**Eps-15 – Epidermal growth factor receptor pathway substrate clone 15, isoform A in Drosophila melanogaster [Q9W111]**

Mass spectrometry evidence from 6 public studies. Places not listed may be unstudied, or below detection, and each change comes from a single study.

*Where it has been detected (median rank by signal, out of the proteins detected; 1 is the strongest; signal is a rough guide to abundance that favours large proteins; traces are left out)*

- testis | #950 of 5700 (1 study)
- prepupa | #1400 of 6900 (1 study)
- larva | #1900 of 5100 (2 studies, 1300 to 2400)

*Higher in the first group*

- dissected guts of adult male Drosophila melanogaster | P. entomophila infection (16 h) vs uninfected | 2.1× (n=5)
- dissected guts of adult female Drosophila melanogaster | P. entomophila infection (16 h) vs uninfected | 1.6× (n=5)

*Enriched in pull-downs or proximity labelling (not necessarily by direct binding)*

- anti-FLAG pull-downs from Drosophila melanogaster OSCs expressing Shu-FLAG vs anti-FLAG pull-downs from Drosophila melanogaster OSCs expressing luciferase-FLAG | Shu-FLAG pull-down vs luciferase-FLAG pull-down | quantified only in Shu-FLAG (n=3)
- streptavidin pull-downs from testes lysates of Drosophila expressing GFP nanobody-TurboID | Cmb:GFP with GFP nanobody-TurboID vs flies without Cmb:GFP | 2.1× (n=3)